== Protein content of extracellular vesicles from serum-starved human MCF7 breast cancer cells (1 to 220 of 2646) ==

MCF7 is a luminal, estrogen-receptor-positive human breast cancer cell line. The cells were moved into serum-free DMEM for 24 hours. Vesicles were then collected from the conditioned medium by filtration through a 300 kDa cut-off membrane with detergent washes and lysed on the filter for proteomics. Culturing without serum avoids bovine vesicles and serum proteins but starves the cells.

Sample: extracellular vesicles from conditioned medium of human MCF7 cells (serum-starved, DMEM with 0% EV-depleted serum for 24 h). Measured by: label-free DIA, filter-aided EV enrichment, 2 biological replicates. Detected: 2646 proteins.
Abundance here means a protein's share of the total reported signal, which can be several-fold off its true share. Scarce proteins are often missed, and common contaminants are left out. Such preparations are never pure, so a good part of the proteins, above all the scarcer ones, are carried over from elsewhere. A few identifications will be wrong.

ACTB/ACTG1 (Actin, cytoplasmic 1) [P60709]: 6.7%, usual location: cytoplasm and cytoskeleton
ACTBL2 (Beta-actin-like protein 2) [Q562R1]: 3.4%, usual location: cytoplasm and cytoskeleton
EEF1A1/EEF1A1P5 (Elongation factor 1-alpha 1) [P68104]: 3%, usual location: cytoplasm and nucleus
GAPDH (Glyceraldehyde-3-phosphate dehydrogenase) [P04406]: 2.8%, usual location: cytoplasm and cytosol
KRT8 (Keratin, type II cytoskeletal 8) [P05787]: 2.7%, usual location: cytoplasm and nucleus
HSPB1 (Heat shock protein beta-1) [P04792]: 2.1%, usual location: cytoplasm and nucleus
KRT18 (Keratin, type I cytoskeletal 18) [P05783]: 2%, usual location: nucleus and cytoplasm
LDHA (L-lactate dehydrogenase A chain) [P00338]: 1.9%, usual location: cytoplasm
CDH1 (Cadherin-1) [P12830]: 1.4%, usual location: cell junction and adherens junction
H2BC12/H2BC5/H2BC4/… (Histone H2B type 1-K) [O60814]: 1.1%, usual location: nucleus and chromosome
HSPA8 (Heat shock cognate 71 kDa protein) [P11142]: 1.1%, usual location: cytoplasm and melanosome
KRT19 (Keratin, type I cytoskeletal 19) [P08727]: 1%
PKM (Pyruvate kinase PKM) [P14618]: 0.99%, usual location: cytoplasm and nucleus
EEF2 (Elongation factor 2) [P13639]: 0.94%, usual location: cytoplasm and nucleus
H2AC11/H2AC7/H2AC18/… (Histone H2A type 1) [P0C0S8]: 0.84%, usual location: nucleus and chromosome
CTSD (Cathepsin D) [P07339]: 0.73%, usual location: lysosome and melanosome
ALDOA (Fructose-bisphosphate aldolase A) [P04075]: 0.71%, usual location: cytoplasm and myofibril
HSPA1A/HSPA1B (Heat shock 70 kDa protein 1A) [P0DMV8]: 0.67%, usual location: cytoplasm and nucleus
TUBA1C (Tubulin alpha-1C chain) [Q9BQE3]: 0.67%, usual location: cytoplasm and cytoskeleton
UGDH (UDP-glucose 6-dehydrogenase) [O60701]: 0.6%
RPL10A (Large ribosomal subunit protein uL1) [P62906]: 0.58%, usual location: cytoplasm
TUBB (Tubulin beta chain) [P07437]: 0.57%, usual location: cytoplasm and cytoskeleton
THBS1 (Thrombospondin-1) [P07996]: 0.54%, usual location: secreted and cell surface
SRSF6 (Serine/arginine-rich splicing factor 6) [Q13247]: 0.54%, usual location: nucleus
PRDX6 (Peroxiredoxin-6) [P30041]: 0.52%, usual location: cytoplasm and lysosome
HNRNPC (Heterogeneous nuclear ribonucleoproteins C1/C2) [P07910]: 0.51%, usual location: nucleus
H4C1 (Histone H4) [P62805]: 0.51%, usual location: nucleus and chromosome
HSP90AB1 (Heat shock protein HSP 90-beta) [P08238]: 0.5%, usual location: cytoplasm and melanosome
ENO1 (Alpha-enolase) [P06733]: 0.49%, usual location: cytoplasm and cell membrane
TUBB4B (Tubulin beta-4B chain) [P68371]: 0.47%, usual location: cytoplasm and cytoskeleton
SRSF2 (Serine/arginine-rich splicing factor 2) [Q01130]: 0.47%, usual location: nucleus and nucleoplasm
EIF4A1 (Eukaryotic initiation factor 4A-I) [P60842]: 0.45%, usual location: cytoplasm and perinuclear region
SEMA3C (Semaphorin-3C) [Q99985]: 0.43%, usual location: secreted
FLNA (Filamin-A) [P21333]: 0.39%, usual location: cytoplasm and cell cortex
PRDX2 (Peroxiredoxin-2) [P32119]: 0.38%, usual location: cytoplasm
H3-7 (Histone H3-7) [Q5TEC6]: 0.37%, usual location: nucleus and chromosome
DSP (Desmoplakin) [P15924]: 0.36%, usual location: cell junction and desmosome
RPS18 (Small ribosomal subunit protein uS13) [P62269]: 0.34%, usual location: cytoplasm
CLTC (Clathrin heavy chain 1) [Q00610]: 0.34%, usual location: cytoplasmic vesicle membrane and membrane
RAN (GTP-binding nuclear protein Ran) [P62826]: 0.33%, usual location: nucleus and cytoplasm
RPL4 (Large ribosomal subunit protein uL4) [P36578]: 0.33%, usual location: cytoplasm
QSOX1 (Sulfhydryl oxidase 1) [O00391]: 0.33%, usual location: Golgi and secreted
FASN (Fatty acid synthase) [P49327]: 0.32%, usual location: cytoplasm and melanosome
SRSF1 (Serine/arginine-rich splicing factor 1) [Q07955]: 0.31%, usual location: cytoplasm and nucleus
RPL7A (Large ribosomal subunit protein eL8) [P62424]: 0.29%, usual location: cytoplasm
HNRNPK (Heterogeneous nuclear ribonucleoprotein K) [P61978]: 0.28%, usual location: cytoplasm and nucleus
VCP (Transitional endoplasmic reticulum ATPase) [P55072]: 0.28%, usual location: cytoplasm and cytosol
PRDX1 (Peroxiredoxin-1) [Q06830]: 0.27%, usual location: cytoplasm and melanosome
G6PD (Glucose-6-phosphate 1-dehydrogenase) [P11413]: 0.27%, usual location: cytoplasm and cytosol
RPS3 (Small ribosomal subunit protein uS3) [P23396]: 0.26%, usual location: cytoplasm and nucleus
RPS25 (Small ribosomal subunit protein eS25) [P62851]: 0.26%, usual location: cytoplasm
SRSF3 (Serine/arginine-rich splicing factor 3) [P84103]: 0.25%, usual location: nucleus and cytoplasm
RPS16 (Small ribosomal subunit protein uS9) [P62249]: 0.25%, usual location: cytoplasm and nucleus
RPL34 (Large ribosomal subunit protein eL34) [P49207]: 0.24%, usual location: cytoplasm and cytosol
PGD (6-phosphogluconate dehydrogenase, decarboxylating) [P52209]: 0.24%, usual location: cytoplasm
RPS6 (Small ribosomal subunit protein eS6) [P62753]: 0.24%, usual location: cytoplasm and nucleus
RPL30 (Large ribosomal subunit protein eL30) [P62888]: 0.24%, usual location: cytoplasm
POLD1 (DNA polymerase delta catalytic subunit) [P28340]: 0.24%, usual location: nucleus
HSP90AA1 (Heat shock protein HSP 90-alpha) [P07900]: 0.23%, usual location: nucleus and cytoplasm
STARD10 (START domain-containing protein 10) [Q9Y365]: 0.22%, usual location: cell projection and cilium
SRSF7 (Serine/arginine-rich splicing factor 7) [Q16629]: 0.22%, usual location: nucleus and cytoplasm
CLU (Clusterin) [P10909]: 0.22%, usual location: secreted and cytoplasm
FKBP4 (Peptidyl-prolyl cis-trans isomerase FKBP4) [Q02790]: 0.22%, usual location: cytoplasm and cytosol
YWHAZ (14-3-3 protein zeta/delta) [P63104]: 0.21%, usual location: cytoplasm and melanosome
RPL12 (Large ribosomal subunit protein uL11) [P30050]: 0.21%, usual location: cytoplasm
DDX39B (Spliceosome RNA helicase DDX39B) [Q13838]: 0.21%, usual location: nucleus and cytoplasm
RPS9 (Small ribosomal subunit protein uS4) [P46781]: 0.21%, usual location: cytoplasm and nucleus
RPS4X (Small ribosomal subunit protein eS4, X isoform) [P62701]: 0.21%, usual location: cytoplasm and nucleus
ELANE (Neutrophil elastase) [P08246]: 0.21%, usual location: cytoplasmic vesicle and phagosome
RPS26 (Small ribosomal subunit protein eS26) [P62854]: 0.2%, usual location: cytoplasm and cytosol
JUP (Junction plakoglobin) [P14923]: 0.2%, usual location: cell junction and adherens junction
CCT8 (T-complex protein 1 subunit theta) [P50990]: 0.2%, usual location: cytoplasm and cytoskeleton
AZGP1 (Zinc-alpha-2-glycoprotein) [P25311]: 0.2%, usual location: secreted
ACTN4 (Alpha-actinin-4) [O43707]: 0.2%, usual location: nucleus and cytoplasm
RACK1 (Small ribosomal subunit protein RACK1) [P63244]: 0.19%, usual location: cell membrane and cytoplasm
CCT3 (T-complex protein 1 subunit gamma) [P49368]: 0.19%, usual location: cytoplasm
SNRPA1 (U2 small nuclear ribonucleoprotein A') [P09661]: 0.19%, usual location: nucleus
SLPI (Antileukoproteinase) [P03973]: 0.19%, usual location: secreted
RPL19 (Large ribosomal subunit protein eL19) [P84098]: 0.18%, usual location: cytoplasm
AGR2 (Anterior gradient protein 2 homolog) [O95994]: 0.18%, usual location: secreted and endoplasmic reticulum
RPL27 (Large ribosomal subunit protein eL27) [P61353]: 0.18%, usual location: cytoplasm and cytosol
RPS27A (Ubiquitin-ribosomal protein eS31 fusion protein) [P62979]: 0.18%, usual location: cytoplasm and nucleus
PCBP1 (Poly(rC)-binding protein 1) [Q15365]: 0.17%, usual location: nucleus and cytoplasm
RPL15 (Large ribosomal subunit protein eL15) [P61313]: 0.17%, usual location: cytoplasm
NCL (Nucleolin) [P19338]: 0.17%, usual location: nucleus and nucleolus
RPL8 (Large ribosomal subunit protein uL2) [P62917]: 0.17%, usual location: cytoplasm
RPL14 (Large ribosomal subunit protein eL14) [P50914]: 0.17%, usual location: cytoplasm
RPS27 (Small ribosomal subunit protein eS27) [P42677]: 0.17%, usual location: cytoplasm and nucleus
RUVBL2 (RuvB-like 2) [Q9Y230]: 0.17%, usual location: nucleus and nucleoplasm
RPS8 (Small ribosomal subunit protein eS8) [P62241]: 0.17%, usual location: cytoplasm and membrane
RPL27A (Large ribosomal subunit protein uL15) [P46776]: 0.16%, usual location: cytoplasm
NPM1 (Nucleophosmin) [P06748]: 0.16%, usual location: nucleus and nucleolus
XRCC5 (X-ray repair cross-complementing protein 5) [P13010]: 0.16%, usual location: nucleus and nucleolus
RPS14 (Small ribosomal subunit protein uS11) [P62263]: 0.16%, usual location: cytoplasm and nucleus
LGALS7 (Galectin-7) [P47929]: 0.16%, usual location: cytoplasm and nucleus
JCHAIN (Immunoglobulin J chain) [P01591]: 0.16%, usual location: secreted
AGRN (Agrin) [O00468]: 0.15%, usual location: secreted and extracellular space
RPL18 (Large ribosomal subunit protein eL18) [Q07020]: 0.15%, usual location: cytoplasm and cytosol
PGK1 (Phosphoglycerate kinase 1) [P00558]: 0.15%, usual location: cytoplasm and cytosol
WDR1 (WD repeat-containing protein 1) [O75083]: 0.15%, usual location: cytoplasm and cytoskeleton
RPL7 (Large ribosomal subunit protein uL30) [P18124]: 0.15%, usual location: cytoplasm
RPL13 (Large ribosomal subunit protein eL13) [P26373]: 0.15%, usual location: cytoplasm
HNRNPA2B1 (Heterogeneous nuclear ribonucleoproteins A2/B1) [P22626]: 0.15%, usual location: nucleus and nucleoplasm
GNAS (Guanine nucleotide-binding protein G(s) subunit alpha isoforms XLas) [Q5JWF2]: 0.15%, usual location: cell membrane and apical cell membrane
RPS19 (Small ribosomal subunit protein eS19) [P39019]: 0.15%, usual location: cytoplasm and nucleus
CAPZA1 (F-actin-capping protein subunit alpha-1) [P52907]: 0.14%, usual location: cytoplasm and cytoskeleton
U2AF1 (Splicing factor U2AF 35 kDa subunit) [Q01081]: 0.14%, usual location: nucleus
RPS20 (Small ribosomal subunit protein uS10) [P60866]: 0.14%, usual location: cytoplasm
RPS3A (Small ribosomal subunit protein eS1) [P61247]: 0.14%, usual location: cytoplasm and nucleus
AHCY (Adenosylhomocysteinase) [P23526]: 0.14%, usual location: cytoplasm and melanosome
RPL29 (Large ribosomal subunit protein eL29) [P47914]: 0.14%, usual location: cytoplasm
FLNB (Filamin-B) [O75369]: 0.13%, usual location: cytoplasm and cell cortex
MYL6 (Myosin light polypeptide 6) [P60660]: 0.13%
ENO3 (Beta-enolase) [P13929]: 0.13%, seen in 1 of 2, usual location: cytoplasm
FN1 (Fibronectin) [P02751]: 0.13%, usual location: secreted and extracellular space
RPS2 (Small ribosomal subunit protein uS5) [P15880]: 0.13%, usual location: cytoplasm and nucleus
PLEC (Plectin) [Q15149]: 0.13%, usual location: cytoplasm and cytoskeleton
HNRNPL (Heterogeneous nuclear ribonucleoprotein L) [P14866]: 0.13%, usual location: nucleus and nucleoplasm
PABPC1 (Polyadenylate-binding protein 1) [P11940]: 0.13%, usual location: cytoplasm and stress granule
ARG1 (Arginase-1) [P05089]: 0.12%, usual location: cytoplasm and cytoplasmic granule
RPS13 (Small ribosomal subunit protein uS15) [P62277]: 0.12%, usual location: cytoplasm and nucleus
SFPQ (Splicing factor, proline- and glutamine-rich) [P23246]: 0.12%, usual location: nucleus and cytoplasm
TUBA4A (Tubulin alpha-4A chain) [P68366]: 0.12%, usual location: cytoplasm and cytoskeleton
LMNA (Prelamin-A/C) [P02545]: 0.12%, usual location: nucleus and nucleoplasm
UBA1 (Ubiquitin-like modifier-activating enzyme 1) [P22314]: 0.12%, usual location: cytoplasm and mitochondrion
RPS11 (Small ribosomal subunit protein uS17) [P62280]: 0.12%, usual location: cytoplasm and nucleus
IQGAP1 (Ras GTPase-activating-like protein IQGAP1) [P46940]: 0.12%, usual location: cell membrane and nucleus
ZG16B (Pancreatic adenocarcinoma up-regulated factor) [Q96DA0]: 0.12%, usual location: secreted and cytoplasm
CCT4 (T-complex protein 1 subunit delta) [P50991]: 0.12%, usual location: cytoplasm and melanosome
EEF1G (Elongation factor 1-gamma) [P26641]: 0.12%
RPS15A (Small ribosomal subunit protein uS8) [P62244]: 0.12%, usual location: cytoplasm and nucleus
RAB1A (Ras-related protein Rab-1A) [P62820]: 0.12%, usual location: Golgi and endoplasmic reticulum
RPSA (Small ribosomal subunit protein uS2) [P08865]: 0.12%, usual location: cell membrane and cytoplasm
TFRC (Transferrin receptor protein 1) [P02786]: 0.12%, usual location: cell membrane and melanosome
AP1B1 (AP-1 complex subunit beta-1) [Q10567]: 0.12%, usual location: Golgi and cytoplasmic vesicle
CLIC1 (Chloride intracellular channel protein 1) [O00299]: 0.12%, usual location: nucleus and cytoplasm
CCT5 (T-complex protein 1 subunit epsilon) [P48643]: 0.12%, usual location: cytoplasm and cytoskeleton
RPL10 (Large ribosomal subunit protein uL16) [P27635]: 0.11%, usual location: cytoplasm
ANXA2 (Annexin A2) [P07355]: 0.11%, usual location: secreted and extracellular space
SF3B3 (Splicing factor 3B subunit 3) [Q15393]: 0.11%, usual location: nucleus
AZU1 (Azurocidin) [P20160]: 0.11%, usual location: cytoplasmic granule membrane
CAP1 (Adenylyl cyclase-associated protein 1) [Q01518]: 0.11%, usual location: cell membrane
RPL36AL (Ribosomal protein eL42-like) [Q969Q0]: 0.11%, usual location: cytoplasm
NME1 (Nucleoside diphosphate kinase A) [P15531]: 0.11%, usual location: cytoplasm and nucleus
SLC1A5 (Neutral amino acid transporter B(0)) [Q15758]: 0.11%, usual location: cell membrane and melanosome
AP2M1 (AP-2 complex subunit mu) [Q96CW1]: 0.11%, usual location: cell membrane and membrane
DKK1 (Dickkopf-related protein 1) [O94907]: 0.11%, usual location: secreted
RPL28 (Large ribosomal subunit protein eL28) [P46779]: 0.11%, usual location: cytoplasm
EEF1D (Elongation factor 1-delta) [P29692]: 0.11%, usual location: nucleus
CFL1 (Cofilin-1) [P23528]: 0.11%, usual location: nucleus and cytoplasm
TCP1 (T-complex protein 1 subunit alpha) [P17987]: 0.11%, usual location: cytoplasm and cytosol
RPL36 (Large ribosomal subunit protein eL36) [Q9Y3U8]: 0.11%, usual location: cytoplasm and cytosol
RPL11 (Large ribosomal subunit protein uL5) [P62913]: 0.11%, usual location: nucleus and nucleolus
ARPC4 (Actin-related protein 2/3 complex subunit 4) [P59998]: 0.11%, usual location: cytoplasm and cytoskeleton
RPL5 (Large ribosomal subunit protein uL18) [P46777]: 0.11%, usual location: cytoplasm and nucleus
PPP1CA (Serine/threonine-protein phosphatase PP1-alpha catalytic subunit) [P62136]: 0.1%, usual location: cytoplasm and nucleus
PPIA (Peptidyl-prolyl cis-trans isomerase A) [P62937]: 0.1%, usual location: cytoplasm and secreted
SND1 (Staphylococcal nuclease domain-containing protein 1) [Q7KZF4]: 0.1%, usual location: cytoplasm and nucleus
SULF2 (Extracellular sulfatase Sulf-2) [Q8IWU5]: 0.1%, usual location: endoplasmic reticulum and Golgi
RPL6 (Large ribosomal subunit protein eL6) [Q02878]: 0.1%, usual location: cytoplasm and cytosol
SERPINA3 (Alpha-1-antichymotrypsin) [P01011]: 0.1%, usual location: secreted
PA2G4 (Proliferation-associated protein 2G4) [Q9UQ80]: 0.1%, usual location: cytoplasm and nucleus
PRSS23 (Serine protease 23) [O95084]: 0.1%, usual location: secreted
TRIM28 (Transcription intermediary factor 1-beta) [Q13263]: 0.099%, usual location: nucleus
CCT2 (T-complex protein 1 subunit beta) [P78371]: 0.098%, usual location: cytoplasm
HSPA5 (Endoplasmic reticulum chaperone BiP) [P11021]: 0.098%, usual location: endoplasmic reticulum and melanosome
GSN (Gelsolin) [P06396]: 0.097%, usual location: cytoplasm and cytoskeleton
RPL3 (Large ribosomal subunit protein uL3) [P39023]: 0.097%, usual location: nucleus and nucleolus
BLMH (Bleomycin hydrolase) [Q13867]: 0.095%, usual location: cytoplasm and cytoplasmic granule
DEFA1/DEFA3 (Neutrophil defensin 1) [P59665]: 0.095%, usual location: secreted
RPS7 (Small ribosomal subunit protein eS7) [P62081]: 0.095%, usual location: cytoplasm and cytoskeleton
DHX9 (ATP-dependent RNA helicase A) [Q08211]: 0.095%, usual location: nucleus and nucleoplasm
ATIC (Bifunctional purine biosynthesis protein ATIC) [P31939]: 0.095%, usual location: cytoplasm and cytosol
GNB1 (Guanine nucleotide-binding protein G(I)/G(S)/G(T) subunit beta-1) [P62873]: 0.094%
ASS1 (Argininosuccinate synthase) [P00966]: 0.094%, usual location: cytoplasm and cytosol
HNRNPH1 (Heterogeneous nuclear ribonucleoprotein H) [P31943]: 0.093%, usual location: nucleus and nucleoplasm
PCNA (Proliferating cell nuclear antigen) [P12004]: 0.092%, usual location: nucleus
DMBT1 (Scavenger receptor cysteine-rich domain-containing protein DMBT1) [Q9UGM3]: 0.091%, usual location: secreted
PRMT1 (Protein arginine N-methyltransferase 1) [Q99873]: 0.091%, usual location: nucleus and nucleoplasm
FBP1 (Fructose-1,6-bisphosphatase 1) [P09467]: 0.091%
PRPF19 (Pre-mRNA-processing factor 19) [Q9UMS4]: 0.091%, usual location: nucleus and nucleoplasm
COPB2 (Coatomer subunit beta') [P35606]: 0.089%, usual location: cytoplasm and cytosol
TKT (Transketolase) [P29401]: 0.089%
FBP2 (Fructose-1,6-bisphosphatase isozyme 2) [O00757]: 0.088%, usual location: cell junction and cytoplasm
LFNG (Beta-1,3-N-acetylglucosaminyltransferase lunatic fringe) [Q8NES3]: 0.088%, usual location: Golgi
RPL35A (Large ribosomal subunit protein eL33) [P18077]: 0.087%, usual location: cytoplasm
MCM2 (DNA replication licensing factor MCM2) [P49736]: 0.087%, usual location: nucleus and chromosome
RPL22 (Large ribosomal subunit protein eL22) [P35268]: 0.087%, usual location: cytoplasm
PRKDC (DNA-dependent protein kinase catalytic subunit) [P78527]: 0.087%, usual location: nucleus and nucleolus
PFN1 (Profilin-1) [P07737]: 0.086%, usual location: cytoplasm and cytoskeleton
YWHAB (14-3-3 protein beta/alpha) [P31946]: 0.086%, usual location: cytoplasm and melanosome
PCBP2 (Poly(rC)-binding protein 2) [Q15366]: 0.086%, usual location: nucleus and cytoplasm
XRCC6 (X-ray repair cross-complementing protein 6) [P12956]: 0.086%, usual location: nucleus and chromosome
PYGB (Glycogen phosphorylase, brain form) [P11216]: 0.085%
RPL17 (Large ribosomal subunit protein uL22) [P18621]: 0.084%, usual location: cytoplasm
RPL13A (Large ribosomal subunit protein uL13) [P40429]: 0.083%, usual location: cytoplasm
CCT6A (T-complex protein 1 subunit zeta) [P40227]: 0.082%, usual location: cytoplasm
NOMO3/NOMO1/NOMO2 (BOS complex subunit NOMO3) [P69849]: 0.082%, usual location: endoplasmic reticulum
ACTN1 (Alpha-actinin-1) [P12814]: 0.081%, usual location: cytoplasm and cytoskeleton
RPL26 (Large ribosomal subunit protein uL24) [P61254]: 0.08%, usual location: cytoplasm
GDF15 (Growth/differentiation factor 15) [Q99988]: 0.08%, usual location: secreted
HNRNPD (Heterogeneous nuclear ribonucleoprotein D0) [Q14103]: 0.079%, usual location: nucleus and cytoplasm
RAB8A (Ras-related protein Rab-8A) [P61006]: 0.079%, usual location: cell membrane and Golgi
HNRNPF (Heterogeneous nuclear ribonucleoprotein F) [P52597]: 0.079%, usual location: nucleus and nucleoplasm
MTHFD1 (C-1-tetrahydrofolate synthase, cytoplasmic) [P11586]: 0.078%, usual location: cytoplasm
RPL35 (Large ribosomal subunit protein uL29) [P42766]: 0.077%, usual location: cytoplasm
U2AF2 (Splicing factor U2AF 65 kDa subunit) [P26368]: 0.077%, usual location: nucleus
UBE2N (Ubiquitin-conjugating enzyme E2 N) [P61088]: 0.077%, usual location: nucleus and cytoplasm
ISOC1 (Isochorismatase domain-containing protein 1) [Q96CN7]: 0.077%
RPL31 (Large ribosomal subunit protein eL31) [P62899]: 0.076%, usual location: cytoplasm
YWHAQ (14-3-3 protein theta) [P27348]: 0.076%, usual location: cytoplasm
EIF3C (Eukaryotic translation initiation factor 3 subunit C) [Q99613]: 0.076%, usual location: cytoplasm
CTSG (Cathepsin G) [P08311]: 0.075%, usual location: cell membrane and cytoplasmic granule
EIF3L (Eukaryotic translation initiation factor 3 subunit L) [Q9Y262]: 0.075%, usual location: cytoplasm
NMD3 (60S ribosomal export protein NMD3) [Q96D46]: 0.074%, usual location: cytoplasm and nucleus
COL18A1 (Collagen alpha-1(XVIII) chain) [P39060]: 0.073%, usual location: secreted and extracellular space
H3C1/H3-3A/H3-4/… (Histone H3.1) [P68431]: 0.073%, usual location: nucleus and chromosome
AP2B1 (AP-2 complex subunit beta) [P63010]: 0.073%, usual location: cell membrane and membrane
ACTR3 (Actin-related protein 3) [P61158]: 0.073%, usual location: cytoplasm and cytoskeleton
CCT7 (T-complex protein 1 subunit eta) [Q99832]: 0.072%, usual location: cytoplasm

The most abundant proteins are cytoskeletal and glycolytic proteins together with keratins 8, 18 and 19 and E-cadherin (CDH1), the hallmarks of a luminal epithelial line such as MCF7. Histones, splicing factors and ribosomal proteins also rank high. Some of these cytosolic and nuclear proteins may come from lysed cells that were co-isolated with the vesicles, not from vesicle cargo. Values are each protein's share of the total protein signal in the sample, not absolute amounts.